**P2rx7 (P2X purinoceptor 7), Mus musculus**

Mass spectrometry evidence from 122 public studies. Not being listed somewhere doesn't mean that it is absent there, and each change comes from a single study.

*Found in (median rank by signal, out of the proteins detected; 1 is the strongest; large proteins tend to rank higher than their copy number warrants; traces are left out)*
BMA3.1A7 cells [no. 980 of 5500 (1 study)]
sciatic nerve [no. 1300 of 6400 (5 studies, 1000 to 1700)]
mast cells [no. 1600 of 6600 (1 study)]
microglia [no. 1600 of 6000 (9 studies, middle half 1500 to 1900)]
cortex [no. 1700 of 6700 (1 study)]
E0771 cells [no. 1700 of 6000 (1 study)]
dorsal root ganglion [no. 1900 of 7900 (3 studies, 1600 to 2200)]
spinal cord macrophages [no. 2000 of 8400 (1 study)]
dorsal root ganglion macrophages [no. 960 of 1900 (1 study)]
preosteoclasts [no. 1700 of 5600 (1 study)]
immortalized macrophages [no. 1700 of 4900 (1 study)]
liver sinusoidal endothelial cells [no. 2000 of 6500 (1 study)]
bone marrow-derived macrophages [no. 2000 of 6200 (7 studies, 1500 to 2700)]
kidney glomerulus [no. 2400 of 8800 (1 study)]
T cells [no. 1700 of 4000 (1 study)]
peritoneal mast cells [no. 1800 of 4700 (1 study)]
hepatoma cells [no. 2500 of 8600 (1 study)]
immortalized bone marrow-derived macrophages [no. 1800 of 4300 (4 studies, 1100 to 2600)]
cultured microglia [no. 2400 of 7000 (1 study)]
IMG microglial cells [no. 2500 of 7700 (2 studies, 2100 to 2900)]
cortical GFP-negative cells [no. 1900 of 4700 (1 study)]
N9 microglia [no. 2600 of 6300 (1 study)]
glomerular endothelial cells [no. 2100 of 4000 (1 study)]
liver endothelial cells [no. 2100 of 4100 (1 study)]
T-cell blasts [no. 2100 of 4100 (1 study)]
splenic red pulp macrophages [no. 2700 of 6400 (1 study)]
peritoneal macrophages [no. 2800 of 6800 (1 study)]
lung tumor [no. 2600 of 5500 (1 study)]
peripheral nerve [no. 1900 of 2900 (1 study)]
lung [no. 2900 of 6800 (10 studies, middle half 2500 to 3700)]
hypothalamus [no. 2900 of 6700 (2 studies, 2200 to 3700)]
J774A.1 cells [no. 2800 of 5900 (1 study)]
glomerulus [no. 3100 of 7400 (2 studies, 2800 to 3400)]
liver-recruited macrophages [no. 2500 of 4600 (1 study)]
induced regulatory T cells [no. 2200 of 3800 (1 study)]
gonadal white adipocytes [no. 3200 of 7600 (1 study)]
tendon [no. 2300 of 3600 (1 study)]
neural stem cells [no. 2400 of 4000 (1 study)]
Hoxb8-derived macrophages [no. 2500 of 4300 (1 study)]
spinal cord stem cell cultures [no. 2800 of 4900 (1 study)]
RAW264.7 cells [no. 3200 of 6200 (1 study)]
bone marrow inflammatory monocytes [no. 3400 of 6700 (1 study)]
cerebellum [no. 3400 of 6300 (2 studies, 2700 to 4000)]
hippocampus [no. 3600 of 6700 (9 studies, middle half 2500 to 4000)]
NSC-34 cells [no. 3600 of 6300 (1 study)]
cortical astrocytes [no. 3700 of 6500 (1 study)]
BV-2 cells [no. 4200 of 8100 (1 study)]
forebrain [no. 4200 of 7600 (1 study)]
brain endothelial cells [no. 4100 of 7200 (1 study)]
MEF cells [no. 3500 of 5100 (1 study)]
spinal cord neural stem cells [no. 3600 of 5400 (1 study)]
tenocytes [no. 3900 of 6200 (1 study)]
spleen [no. 4600 of 8300 (3 studies, 2800 to 4700)]
glomeruli [no. 5100 of 9700 (1 study)]
liver [no. 4200 of 6700 (2 studies, 3000 to 5400)]
CD4+ T cells [no. 4400 of 7100 (5 studies, 3600 to 4800)]
striatum [no. 4800 of 8300 (2 studies)]
epididymal white adipose tissue [no. 4300 of 6700 (2 studies, 3700 to 4900)]
thalamus [no. 5000 of 8800 (1 study)]
visceral adipose tissue [no. 5100 of 8700 (1 study)]
subcutaneous adipose tissue [no. 5200 of 8700 (1 study)]
stomach [no. 4900 of 7700 (1 study)]
Hepa 1-6 cells [no. 5000 of 7800 (1 study)]
thymus [no. 5100 of 8000 (1 study)]
large intestine [no. 4800 of 7300 (1 study)]
brain [no. 4800 of 7100 (6 studies, 3400 to 5500)]
thoracic aorta [no. 5200 of 7900 (1 study)]

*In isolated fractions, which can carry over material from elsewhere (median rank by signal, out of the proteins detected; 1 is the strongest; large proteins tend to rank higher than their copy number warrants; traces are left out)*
M1 myeloid leukemia cells, cell surface [no. 160 of 990 (1 study)]
T-cell blasts, T-cell immunological synaptosomes [no. 470 of 3300 (1 study)]
bone marrow-derived macrophages, phagosomes [no. 400 of 2100 (1 study)]
embryonic stem cells, cell surface [no. 290 of 1000 (1 study)]
dermal microvascular endothelial cells, extracellular vesicles [no. 520 of 3300 (1 study)]
spleen, integral membranes [no. 490 of 2200 (1 study)]
brain, extracellular vesicles [no. 760 of 3700 (1 study)]
induced regulatory T cells, cell surface [no. 600 of 2400 (1 study)]
MH-S cells, extracellular vesicles [no. 1100 of 4300 (1 study)]
bone marrow, membranes [no. 2000 of 8500 (1 study)]
brain microvessels, microvascular fragments [no. 2700 of 9100 (1 study)]

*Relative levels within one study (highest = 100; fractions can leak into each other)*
microglia 100, cultured microglia 52, BV-2 cells 12
lung 100, spleen 88, large intestine 45, subcutaneous white adipose tissue 43, down to gonadal adipose tissue 33
sciatic nerve 100, dorsal root ganglion 38, dorsal spinal cord 13, paw skin 9

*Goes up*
GATA-2 -77 enhancer mutant vs wild type [FACS-sorted blood progenitor cells from mice]: 2.5× (n=3)
Compound 27 Elovl1 inhibitor (5 days) vs vehicle [cytoplasmic fraction of bone marrow cells from INR leukemic mice co-cultured with bone marrow endothelial cells]: 2.3× (n=3)
Compound 27 Elovl1 inhibitor (7 days) vs vehicle [membrane fraction of bone marrow cells from INR leukemic mice co-cultured with bone marrow endothelial cells]: 1.9× (n=3)
4 weeks vs 1 week of age [brain of C57BL/6J mice]: 1.6× (n=9)
liver-specific Uox knockout vs control [kidney of mice with hepatocyte-specific Uox deletion and control mice]: 2.3× (n=6)
MARCH1 overexpression vs control vector [cell-surface proteins captured from mouse M1 myeloid leukemia cells]: 2.2× (n=5)
IgE and IL-4 vs untreated [cultured primary mouse mast cells]: 1.7× (n=4)
day 21 vs day 7 of osteogenic differentiation [matrix vesicles isolated from extracellular matrix of MC3T3-E1 mouse osteoblast cultures]: 2× (n=3)
osmotic stress (sucrose 450 mosm/L, 24 h) vs control medium, both mock transfected [mouse embryonic fibroblast (MEF) cells]: 2.2× (n=5)
osmotic stress (sucrose 450 mosm/L, 24 h) vs control medium, both Bpgm knockdown [mouse embryonic fibroblast (MEF) cells]: 1.9× (n=5)
cerulein-induced acute pancreatitis vs sham [pancreas of mice]: 2.3× (n=6)
4 weeks vs 1 week of age [spleen of C57BL/6J mice]: 1.8× (n=10)
hypoxia vs normoxia, wild type [murine T cells]: 3.8× (n=4)

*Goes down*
Myc knockout vs control [splenic follicular B cells from mice, sorted and activated in culture with anti-IgM and IL-4 for 24 h]: quantified only in Control (n=3)
CD3/CD28 activation for 24 h vs non-stimulated, empty vector [primary CD4+ T cells from mice transduced with an empty vector]: 2.1× (n=4)
CD3/CD28 activation for 48 h vs non-stimulated, empty vector [primary CD4+ T cells from mice transduced with an empty vector]: 3.5× (n=4)
CD3/CD28 stimulation for 48 h vs not stimulated, Foxk1 knockout [CD8+ T cells from wild-type mice]: quantified only in KO unstimulated (n=4)
LPS (24 h) vs untreated, in wild type cells [immortalized adult-derived mouse microglial (IMG) cells]: 2.1× (n=3)
LPS (24 h) vs untreated, in Kdm5b knockout cells [immortalized adult-derived mouse microglial (IMG) cells]: 2.3× (n=3)
Pam3CSK4 priming then transfected Kdo2-lipid A vs untreated [immortalized bone-marrow-derived macrophages from mice]: quantified only in Untreated (n=3)
Pam3CSK4 priming then transfected lipid IVa vs untreated [immortalized bone-marrow-derived macrophages from mice]: quantified only in Untreated (n=3)
LPS (6 h) vs untreated [immortalized mouse macrophages (wild type)]: 2.1× (n=3)
LPS (24 h) vs untreated [immortalized mouse macrophages (wild type)]: 2.9× (n=3)
LPS (6 h) vs untreated, in MARCKS knockout cells [immortalized mouse macrophages with CRISPR MARCKS knockout]: 2.6× (n=3)
LPS (24 h) vs untreated, in MARCKS knockout cells [immortalized mouse macrophages with CRISPR MARCKS knockout]: 2.8× (n=3)
old (24 months) vs young (3 months) [whole lung of C57BL/6 mice]: quantified only in young (n=4)
APP NL-G-F knock-in vs wild type, 12 months old [CD11b-positive microglia isolated from cerebrum of mice]: 1.7× (n=3)
CpG vs mock [MutuDC dendritic cell line from mouse]: 2.1× (n=3)
Pkp2 conditional knockout vs control [right ventricle of mice]: 1.7× (n=5)

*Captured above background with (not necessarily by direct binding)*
hydroxylamine-treated vs no-hydroxylamine control, untreated cells [acyl-biotin exchange pull-downs from immortalized mouse bone marrow-derived macrophages]: 9× (n=3)
hydroxylamine-treated vs no-hydroxylamine control, LPS-stimulated cells [acyl-biotin exchange pull-downs from immortalized mouse bone marrow-derived macrophages]: 9.3× (n=3)

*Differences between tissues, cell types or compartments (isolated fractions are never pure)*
MoVes vs large EVs [extracellular vesicles from mouse 4T1 breast cancer cells]: 3.4× higher (n=3)
dorsal spinal cord vs dorsal root ganglia [Mus musculus]: 2.8× lower (n=6)
mesangial cells vs endothelial cells [Mus musculus]: 1.8× lower (n=5)
sorted mast cells vs total peritoneal exudate cells [Mus musculus]: 6.7× higher (n=6)
TIS vs parental cell lysate [Mus musculus T-cell blasts]: 18× higher (n=3)
exosomes vs parental cell lysate [Mus musculus T-cell blasts]: 7.1× higher (n=3)
TIS vs parental cell lysate [Mus musculus T-cell blasts]: 2.2× higher (n=3)
CD8+ vs CD4+ T-cell blast lysate [Mus musculus T-cell blasts]: 1.6× higher (n=3)